Arabidopsis thaliana Pathogenesis-related family protein (At1g78780)

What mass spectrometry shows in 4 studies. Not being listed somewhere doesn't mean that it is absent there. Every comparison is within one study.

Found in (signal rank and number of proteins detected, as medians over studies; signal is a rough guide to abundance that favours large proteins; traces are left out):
  seed [no. 2500 of 7800 (1 study)]
  dry seed [no. 1600 of 2800 (1 study)]

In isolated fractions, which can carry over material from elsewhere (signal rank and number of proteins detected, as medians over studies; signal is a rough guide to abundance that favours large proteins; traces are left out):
  seed, monosomes [no. 1300 of 5900 (1 study)]
  seed, polysomes [no. 1600 of 6400 (1 study)]

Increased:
  imbibed (48 h) vs after-ripened seeds, monosomal fraction [seeds of Arabidopsis thaliana accession Cvi-0]: 1.8x (n=3)
  Cvi-0 vs Col-0, imbibed seeds, monosomal fraction [seeds of Arabidopsis thaliana accession Cvi-0 vs seeds of Arabidopsis thaliana accession Col-0]: 4.8x (n=3)
  Cvi-0 vs Col-0, imbibed seeds, polysomal fraction [seeds of Arabidopsis thaliana accession Cvi-0 vs seeds of Arabidopsis thaliana accession Col-0]: 5.3x (n=3)
  nitrogen starvation vs control with nitrogen, in atg5 knockout [Arabidopsis thaliana plants]: quantified only in atg5 N starvation (n=4)